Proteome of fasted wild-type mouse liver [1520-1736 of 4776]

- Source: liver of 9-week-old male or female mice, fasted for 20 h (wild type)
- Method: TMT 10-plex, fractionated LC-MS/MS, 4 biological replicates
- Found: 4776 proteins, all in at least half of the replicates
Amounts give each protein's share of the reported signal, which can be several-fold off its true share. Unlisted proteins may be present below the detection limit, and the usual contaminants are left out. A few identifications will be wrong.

| rank | gene name | protein | abundance (%) |
| --- | --- | --- | --- |
| 1520 | Elob | Elongin-B | 0.017 |
| 1521 | Cope | Coatomer subunit epsilon | 0.017 |
| 1522 | Etf1 | Eukaryotic peptide chain release factor subunit 1 | 0.017 |
| 1523 | Csrp1 | Cysteine and glycine-rich protein 1 | 0.017 |
| 1524 | Ece1 | Endothelin-converting enzyme 1 | 0.017 |
| 1525 | Mgll | Monoglyceride lipase | 0.017 |
| 1526 | Ppp1r12a | Protein phosphatase 1 regulatory subunit 12A | 0.017 |
| 1527 | Scarb1 | Scavenger receptor class B member 1 | 0.017 |
| 1528 | Pebp1 | Phosphatidylethanolamine-binding protein 1 | 0.017 |
| 1529 | Larp4b | La-related protein 4B | 0.017 |
| 1530 | Ctsc | Dipeptidyl peptidase 1 | 0.017 |
| 1531 | Faf2 | FAS-associated factor 2 | 0.017 |
| 1532 | Fdxr | NADPH:adrenodoxin oxidoreductase, mitochondrial | 0.017 |
| 1533 | Hprt1 | Hypoxanthine-guanine phosphoribosyltransferase | 0.017 |
| 1534 | Dap | Death-associated protein 1 | 0.017 |
| 1535 | Tcea1 | Transcription elongation factor A protein 1 | 0.017 |
| 1536 | Hdhd5 | Haloacid dehalogenase-like hydrolase domain-containing 5 | 0.017 |
| 1537 | Anxa1 | Annexin A1 | 0.017 |
| 1538 | Cyfip1 | Cytoplasmic FMR1-interacting protein 1 | 0.017 |
| 1539 | Erh | Enhancer of rudimentary homolog | 0.017 |
| 1540 | Tpm3 | Tropomyosin alpha-3 chain | 0.017 |
| 1541 | Fndc3a | Fibronectin type-III domain-containing protein 3A | 0.016 |
| 1542 | Tbcel | Tubulin-specific chaperone cofactor E-like protein | 0.016 |
| 1543 | Gna11 | Guanine nucleotide-binding protein subunit alpha-11 | 0.016 |
| 1544 | Ak4 | Adenylate kinase 4, mitochondrial | 0.016 |
| 1545 | Dnajc11 | DnaJ homolog subfamily C member 11 | 0.016 |
| 1546 | Rbm25 | RNA-binding protein 25 | 0.016 |
| 1547 | Atp5f1d | ATP synthase F(1) complex subunit delta, mitochondrial | 0.016 |
| 1548 | Plin4 | Perilipin-4 | 0.016 |
| 1549 | Stat5b | Signal transducer and activator of transcription 5B | 0.016 |
| 1550 | Adh4 | All-trans-retinol dehydrogenase [NAD(+)] ADH4 | 0.016 |
| 1551 | Abhd11 | sn-1-specific diacylglycerol lipase ABHD11 | 0.016 |
| 1552 | Rbm39 | RNA-binding protein 39 | 0.016 |
| 1553 | Ufd1 | Ubiquitin recognition factor in ER-associated degradation protein 1 | 0.016 |
| 1554 | Nup210 | Nuclear pore membrane glycoprotein 210 | 0.016 |
| 1555 | Crip2 | Cysteine-rich protein 2 | 0.016 |
| 1556 | Tfr2 | Transferrin receptor protein 2 | 0.016 |
| 1557 | Ccdc51 | Mitochondrial potassium channel | 0.016 |
| 1558 | Mpc1 | Mitochondrial pyruvate carrier 1 | 0.016 |
| 1559 | Tpt1 | Translationally-controlled tumor protein | 0.016 |
| 1560 | Rai14 | Ankycorbin | 0.016 |
| 1561 | Cgnl1 | Cingulin-like protein 1 | 0.016 |
| 1562 | Ces2g | Carboxylic ester hydrolase | 0.016 |
| 1563 | Zc3h15 | Zinc finger CCCH domain-containing protein 15 | 0.016 |
| 1564 | Stom | Stomatin | 0.016 |
| 1565 | Naxd | ATP-dependent (S)-NAD(P)H-hydrate dehydratase | 0.016 |
| 1566 | Plrg1 | Pleiotropic regulator 1 | 0.016 |
| 1567 | Sdsl | Serine dehydratase-like | 0.016 |
| 1568 | Arfgef2 | Brefeldin A-inhibited guanine nucleotide-exchange protein 2 | 0.016 |
| 1569 | Krt19 | Keratin, type I cytoskeletal 19 | 0.016 |
| 1570 | Sult1b1 | Sulfotransferase 1B1 | 0.016 |
| 1571 | Otub1 | Ubiquitin thioesterase OTUB1 | 0.016 |
| 1572 | Lhpp | Phospholysine phosphohistidine inorganic pyrophosphate phosphatase | 0.016 |
| 1573 | Mtch2 | Mitochondrial carrier homolog 2 | 0.016 |
| 1574 | Pex19 | Peroxisomal biogenesis factor 19 | 0.016 |
| 1575 | Rbm17 | Splicing factor 45 | 0.016 |
| 1576 | Tmed7 | Transmembrane p24-trafficking protein 7 | 0.016 |
| 1577 | Sbds | Ribosome maturation protein SBDS | 0.016 |
| 1578 | Coq7 | NADPH-dependent 3-demethoxyubiquinone 3-hydroxylase, mitochondrial | 0.016 |
| 1579 | Ecpas | Proteasome adapter and scaffold protein ECM29 | 0.016 |
| 1580 | Ergic1 | Endoplasmic reticulum-Golgi intermediate compartment protein 1 | 0.016 |
| 1581 | Gcc2 | GRIP and coiled-coil domain-containing protein 2 | 0.016 |
| 1582 | Sgta | Small glutamine-rich tetratricopeptide repeat-containing protein alpha | 0.016 |
| 1583 | Pcbd1 | Pterin-4-alpha-carbinolamine dehydratase | 0.016 |
| 1584 | Urod | Uroporphyrinogen decarboxylase | 0.016 |
| 1585 | Plbd1 | Phospholipase B-like 1 | 0.016 |
| 1586 | Hnrnpul1 | Heterogeneous nuclear ribonucleoprotein U-like protein 1 | 0.016 |
| 1587 | Sae1 | SUMO-activating enzyme subunit 1 | 0.016 |
| 1588 | Lamp2 | Lysosome-associated membrane glycoprotein 2 | 0.016 |
| 1589 | Ndufa13 | NADH dehydrogenase [ubiquinone] 1 alpha subcomplex subunit 13 | 0.016 |
| 1590 | Trappc8 | Trafficking protein particle complex 8 | 0.016 |
| 1591 | Scrn3 | Secernin-3 | 0.016 |
| 1592 | Tomm40 | Mitochondrial import receptor subunit TOM40 homolog | 0.016 |
| 1593 | Psmd14 | 26S proteasome non-ATPase regulatory subunit 14 | 0.016 |
| 1594 | Clpb | Mitochondrial disaggregase | 0.016 |
| 1595 | Cisd3 | CDGSH iron-sulfur domain-containing protein 3, mitochondrial | 0.016 |
| 1596 | Aarsd1 | Alanyl-tRNA editing protein Aarsd1 | 0.016 |
| 1597 | Pitpna | Phosphatidylinositol transfer protein alpha isoform | 0.016 |
| 1598 | Eif3g | Eukaryotic translation initiation factor 3 subunit G | 0.016 |
| 1599 | Capn1 | Calpain-1 catalytic subunit | 0.016 |
| 1600 | Nat8f1 | N-acetyltransferase 8F1 | 0.016 |
| 1601 | Sltm | SAFB-like transcription modulator | 0.016 |
| 1602 | Edf1 | Endothelial differentiation-related factor 1 | 0.016 |
| 1603 | Gnai3 | Guanine nucleotide-binding protein G(i) subunit alpha-3 | 0.016 |
| 1604 | Tom1 | Target of Myb1 membrane trafficking protein | 0.016 |
| 1605 | Grb2 | Growth factor receptor-bound protein 2 | 0.016 |
| 1606 | Nags | N-acetylglutamate synthase, mitochondrial | 0.016 |
| 1607 | Rbp1 | Retinol-binding protein 1 | 0.016 |
| 1608 | Usp47 | Ubiquitin carboxyl-terminal hydrolase 47 | 0.015 |
| 1609 | Sepsecs | O-phosphoseryl-tRNA(Sec) selenium transferase | 0.015 |
| 1610 | Nat2 | Arylamine N-acetyltransferase 2 | 0.015 |
| 1611 | Rpl31 | Large ribosomal subunit protein eL31 | 0.015 |
| 1612 | Prpsap1 | Phosphoribosyl pyrophosphate synthase-associated protein 1 | 0.015 |
| 1613 | Mecr | Enoyl-[acyl-carrier-protein] reductase, mitochondrial | 0.015 |
| 1614 | Ssr1 | Translocon-associated protein subunit alpha | 0.015 |
| 1615 | Sf1 | Splicing factor 1 | 0.015 |
| 1616 | Ecm1 | Extracellular matrix protein 1 | 0.015 |
| 1617 | Atp6v1e1 | V-type proton ATPase subunit E 1 | 0.015 |
| 1618 | Cast | Calpastatin | 0.015 |
| 1619 | Spcs2 | Signal peptidase complex subunit 2 | 0.015 |
| 1620 | Vps26a | Vacuolar protein sorting-associated protein 26A | 0.015 |
| 1621 | Snx3 | Sorting nexin-3 | 0.015 |
| 1622 | Apip | Methylthioribulose-1-phosphate dehydratase | 0.015 |
| 1623 | Mrpl11 | Large ribosomal subunit protein uL11m | 0.015 |
| 1624 | Rbm47 | RNA-binding protein 47 | 0.015 |
| 1625 | Numb | Protein numb homolog | 0.015 |
| 1626 | Nmral1 | NmrA-like family domain-containing protein 1 | 0.015 |
| 1627 | Nhlrc2 | NHL repeat-containing protein 2 | 0.015 |
| 1628 | Acp1 | Low molecular weight phosphotyrosine protein phosphatase | 0.015 |
| 1629 | Sts | Steryl-sulfatase | 0.015 |
| 1630 | F9 | Coagulation factor IX | 0.015 |
| 1631 | Purb | Transcriptional regulator protein Pur-beta | 0.015 |
| 1632 | Ist1 | IST1 homolog | 0.015 |
| 1633 | Nudt2 | Bis(5'-nucleosyl)-tetraphosphatase [asymmetrical] | 0.015 |
| 1634 | Sorbs3 | Vinexin | 0.015 |
| 1635 | Dnajc7 | DnaJ homolog subfamily C member 7 | 0.015 |
| 1636 | Apmap | Adipocyte plasma membrane-associated protein | 0.015 |
| 1637 | Csnk2a1 | Casein kinase II subunit alpha | 0.015 |
| 1638 | Nln | Neurolysin, mitochondrial | 0.015 |
| 1639 | Sirt5 | NAD-dependent protein deacylase sirtuin-5, mitochondrial | 0.015 |
| 1640 | Cops3 | COP9 signalosome complex subunit 3 | 0.015 |
| 1641 | Rbks | Ribokinase | 0.015 |
| 1642 | Pcbd2 | Pterin-4-alpha-carbinolamine dehydratase 2 | 0.015 |
| 1643 | Eloc | Elongin-C | 0.015 |
| 1644 | Sgpl1 | Sphingosine-1-phosphate lyase 1 | 0.015 |
| 1645 | Pgam5 | Serine/threonine-protein phosphatase PGAM5, mitochondrial | 0.015 |
| 1646 | Cyp2c54 | Cytochrome P450 2C54 | 0.015 |
| 1647 | Ube3a | Ubiquitin-protein ligase E3A | 0.015 |
| 1648 | Pex14 | Peroxisomal membrane protein PEX14 | 0.015 |
| 1649 | Isoc1 | Isochorismatase domain-containing protein 1 | 0.015 |
| 1650 | Exoc8 | Exocyst complex component 8 | 0.015 |
| 1651 | Cd2ap | CD2-associated protein | 0.015 |
| 1652 | Myg1 | MYG1 exonuclease | 0.015 |
| 1653 | Vps4b | Vacuolar protein sorting-associated protein 4B | 0.015 |
| 1654 | Klkb1 | Plasma kallikrein | 0.015 |
| 1655 | Sra1 | Steroid receptor RNA activator 1 | 0.015 |
| 1656 | Ccdc47 | PAT complex subunit CCDC47 | 0.015 |
| 1657 | Pdk2 | [Pyruvate dehydrogenase (acetyl-transferring)] kinase isozyme 2, mitochondrial | 0.015 |
| 1658 | Fubp1 | Far upstream element-binding protein 1 | 0.015 |
| 1659 | Tbc1d15 | TBC1 domain family member 15 | 0.015 |
| 1660 | Parp1 | Poly [ADP-ribose] polymerase 1 | 0.015 |
| 1661 | Hdgfl2 | Hepatoma-derived growth factor-related protein 2 | 0.015 |
| 1662 | Chp1 | Calcineurin B homologous protein 1 | 0.015 |
| 1663 | Tsfm | Elongation factor Ts, mitochondrial | 0.015 |
| 1664 | Emc2 | ER membrane protein complex subunit 2 | 0.015 |
| 1665 | Ehd4 | EH domain-containing protein 4 | 0.015 |
| 1666 | Diaph1 | Protein diaphanous homolog 1 | 0.015 |
| 1667 | Srsf7 | Serine/arginine-rich splicing factor 7 | 0.015 |
| 1668 | Mtpn | Myotrophin | 0.015 |
| 1669 | Snx27 | Sorting nexin-27 | 0.015 |
| 1670 | Tfg | TFG protein | 0.015 |
| 1671 | Myh10 | Myosin-10 | 0.015 |
| 1672 | Acox3 | Peroxisomal acyl-coenzyme A oxidase 3 | 0.015 |
| 1673 | Mtap | S-methyl-5'-thioadenosine phosphorylase | 0.015 |
| 1674 | Metap2 | Methionine aminopeptidase 2 | 0.015 |
| 1675 | Ptges2 | Prostaglandin E synthase 2 | 0.015 |
| 1676 | Itga5 | Integrin alpha-5 | 0.015 |
| 1677 | Mpp1 | 55 kDa erythrocyte membrane protein | 0.015 |
| 1678 | Bche | Cholinesterase | 0.015 |
| 1679 | Rbm8a | RNA-binding protein 8A | 0.015 |
| 1680 | Tnpo1 | Transportin-1 | 0.015 |
| 1681 | Pctp | Phosphatidylcholine transfer protein | 0.015 |
| 1682 | Ezr | Ezrin | 0.015 |
| 1683 | Ptms | Parathymosin | 0.015 |
| 1684 | Ppp1ca | Serine/threonine-protein phosphatase PP1-alpha catalytic subunit | 0.015 |
| 1685 | Hgs | Hepatocyte growth factor-regulated tyrosine kinase substrate | 0.015 |
| 1686 | Plbd2 | Putative phospholipase B-like 2 | 0.015 |
| 1687 | Fads2 | Acyl-CoA 6-desaturase | 0.015 |
| 1688 | Nrdc | Nardilysin | 0.015 |
| 1689 | Armc1 | Armadillo repeat-containing protein 1 | 0.015 |
| 1690 | Cpsf6 | Cleavage and polyadenylation specificity factor subunit 6 | 0.015 |
| 1691 | Ilkap | Integrin-linked kinase-associated serine/threonine phosphatase 2C | 0.015 |
| 1692 | Rapgef4 | Rap guanine nucleotide exchange factor 4 | 0.015 |
| 1693 | Ccdc124 | Coiled-coil domain-containing protein 124 | 0.015 |
| 1694 | Cul3 | Cullin-3 | 0.015 |
| 1695 | Ykt6 | Synaptobrevin homolog YKT6 | 0.015 |
| 1696 | Ptpn6 | Tyrosine-protein phosphatase non-receptor type 6 | 0.015 |
| 1697 | Prpf40a | Pre-mRNA-processing factor 40 homolog A | 0.014 |
| 1698 | Map7 | Ensconsin | 0.014 |
| 1699 | Fscn1 | Fascin | 0.014 |
| 1700 | Gmppb | Mannose-1-phosphate guanylyltransferase catalytic subunit beta | 0.014 |
| 1701 | Cdkn2aip | CDKN2A-interacting protein | 0.014 |
| 1702 | Tns2 | Tensin-2 | 0.014 |
| 1703 | Steap4 | Metalloreductase STEAP4 | 0.014 |
| 1704 | Uqcr10 | Cytochrome b-c1 complex subunit 9 | 0.014 |
| 1705 | Actr1a | Alpha-centractin | 0.014 |
| 1706 | Cdh2 | Cadherin-2 | 0.014 |
| 1707 | Rpl36 | Large ribosomal subunit protein eL36 | 0.014 |
| 1708 | Rsu1 | Ras suppressor protein 1 | 0.014 |
| 1709 | Coq5 | 2-methoxy-6-polyprenyl-1,4-benzoquinol methylase, mitochondrial | 0.014 |
| 1710 | Son | Protein SON | 0.014 |
| 1711 | Rpl13a | Large ribosomal subunit protein uL13 | 0.014 |
| 1712 | Snu13 | NHP2-like protein 1 | 0.014 |
| 1713 | Sh3bgrl | Adapter Sh3bgrl | 0.014 |
| 1714 | Tbl2 | Transducin beta-like protein 2 | 0.014 |
| 1715 | Tmed9 | Transmembrane emp24 domain-containing protein 9 | 0.014 |
| 1716 | Lamp1 | Lysosome-associated membrane glycoprotein 1 | 0.014 |
| 1717 | Arl8b | ADP-ribosylation factor-like protein 8B | 0.014 |
| 1718 | Htatip2 | Protein HTATIP2 | 0.014 |
| 1719 | Agpat3 | 1-acyl-sn-glycerol-3-phosphate acyltransferase gamma | 0.014 |
| 1720 | Ubxn6 | UBX domain-containing protein 6 | 0.014 |
| 1721 | Luc7l2 | Putative RNA-binding protein Luc7-like 2 | 0.014 |
| 1722 | Lrrfip1 | Leucine-rich repeat flightless-interacting protein 1 | 0.014 |
| 1723 | Ugt1a6b | UDP-glucuronosyltransferase | 0.014 |
| 1724 | Yme1l1 | ATP-dependent zinc metalloprotease YME1L1 | 0.014 |
| 1725 | Asah1 | Acid ceramidase | 0.014 |
| 1726 | Mbnl1 | Muscleblind-like protein 1 | 0.014 |
| 1727 | Dis3l2 | DIS3-like exonuclease 2 | 0.014 |
| 1728 | Serpina1a | Alpha-1-antitrypsin 1-1 | 0.014 |
| 1729 | Csk | Tyrosine-protein kinase CSK | 0.014 |
| 1730 | Cyp3a25 | Cytochrome P450 3A25 | 0.014 |
| 1731 | Gstm6 | Glutathione S-transferase Mu 6 | 0.014 |
| 1732 | Adrm1 | Proteasomal ubiquitin receptor ADRM1 | 0.014 |
| 1733 | H2ax | Histone H2AX | 0.014 |
| 1734 | Epb41l2 | Band 4.1-like protein 2 | 0.014 |
| 1735 | Mtx2 | Metaxin-2 | 0.014 |
| 1736 | Aspscr1 | Tether containing UBX domain for GLUT4 | 0.014 |